Polar metabolites in mouse heart tissue

Hearts were taken from untreated young adult mice of a mixed C57BL/6J;129/SvJ background. They were snap frozen, and their polar metabolites were extracted and measured by hydrophilic interaction chromatography and high-resolution mass spectrometry. The samples served as normal-tissue reference material in a study of arginine and amino acid nitrogen metabolism in clear cell renal cancer.

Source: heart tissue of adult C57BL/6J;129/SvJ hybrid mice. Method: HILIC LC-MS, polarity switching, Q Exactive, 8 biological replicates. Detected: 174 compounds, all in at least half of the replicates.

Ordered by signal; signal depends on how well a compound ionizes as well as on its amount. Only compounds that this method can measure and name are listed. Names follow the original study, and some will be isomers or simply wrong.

Creatine; CAR 2:0; Carnitine; Glutamine; Taurine; Lactic acid; Adenosine; Betaine; Phosphocholine; CAR 4:0;OH; Glutamic acid; Proline; Choline; Nicotinamide; AMP; Malic acid; Glutathione; CAR 4:0; Citric acid.
CAR 18:1; Deoxycarnitine; CAR 16:0; Succinylcarnitine or Methylmalonylcarnitine; Citrulline; Histidine; Arginine; Methionine; Succinic acid; CAR 18:2; Hypoxanthine; Adenine; Alanine; Phenylalanine; CAR 3:0; Valine; Aspartic acid; Creatinine; Inosine.
Pantothenic acid; Threonine; CAR 18:0; Glycerol 3-phosphate; CAR 16:1; CAR 14:0; Tyrosine; Leucine; Pyroglutamic acid; Cytidine; NAD+; Isoleucine; CAR 3:0;DC; Lysine; CAR 16:2; N6,N6,N6-Trimethyllysine; CAR 14:1; Tryptophan; CAR 18:1;OH.
Glycerophosphoglycerol; CAR 5:0;OH; N-Acetylaspartic acid; Xanthine; ADP; N2-Acetylornithine; Uridine; CAR 16:0;OH; Fumaric acid; ADP-ribose; Pipecolic acid; 5'-Methylthioadenosine; NADH; CAR 5:0; Dimethylarginine; beta-Alanine; CAR 16:1;OH; Guanosine; CAR 14:2.
Serine; IMP; Asparagine; Glucose; FAD; Phosphoethanolamine; UDP-N-acetylglucosamine; Pentose phosphate; CDP-choline; Glucose 6-phosphate; Carnosine; CAR 14:1;OH; GMP; Uric acid; Aconitic acid; UMP; Cyclic ADP-ribose; UDP-glucose; Glycerophosphoethanolamine.
S-Adenosylmethionine; Glutathione disulfide; gamma-Glutamylproline; Uracil; Anserine; N-Acetylserine; Glycine; CAR 16:2;OH; 4-Hydroxyproline; Fructose 6-phosphate; 4-Hydroxyphenyllactic acid; XMP; 2-Phosphoglyceric acid or 3-Phosphoglyceric acid; CoA; Adenylosuccinic acid; Dihydroxyacetone phosphate or Glyceraldehyde 3-phosphate; 2-Oxoglutaric acid; Ureidopropionic acid; Hippuric acid.
Nicotinamide riboside; CDP-ethanolamine; Hypotaurine; NADP+; Pseudouridine; Phenol sulfate; Indoxyl sulfate; Cysteinylglycine; Ornithine; N-Acetylasparagine; Thiamine; Homoarginine; Acetyl-CoA; CMP; Guanine; ATP; 3-Hydroxytrimethyllysine; Phosphoenolpyruvic acid; NADPH.
Orotidine; Methionine sulfoxide; Succinyladenosine; Homocitrulline; UDP; Orotic acid; CMP-N-acetylneuraminic acid; Dihydroorotic acid; N-Acetylmethionine; NMN; Glycylglycine; gamma-Glutamylcysteine; N-Acetylhexosamine phosphate; Argininosuccinic acid; Glycerophosphoinositol; Sedoheptulose 7-phosphate; Indole-3-lactic acid; N-Acetylneuraminic acid; gamma-Glutamylvaline.
N-Acetylarginine; N-Formylkynurenine; cAMP; Hexanoylglycine; GDP-glucose; Hexosamine phosphate; Kynurenine; GDP-fucose; N-Acetylphenylalanine; GDP; Indole-3-pyruvic acid; dTMP; N-Acetylaspartylglutamic acid; epsilon-(gamma-Glutamyl)lysine; 4-Hydroxyphenylpyruvic acid; S-(2-Succinyl)cysteine; Homocysteine; Xanthosine; S-Succinylglutathione.
N-Carbamoylaspartic acid; AICAR; Hexanoylglutamine.

Creatine, acetylcarnitine and free carnitine lead the list, which fits the heart's reliance on phosphocreatine buffering and fatty acid oxidation, and taurine is also abundant. ATP ranks far down while AMP and adenosine rank high, which probably reflects nucleotide breakdown between death and freezing. Heart tissue also contains blood, which contributes part of the signal.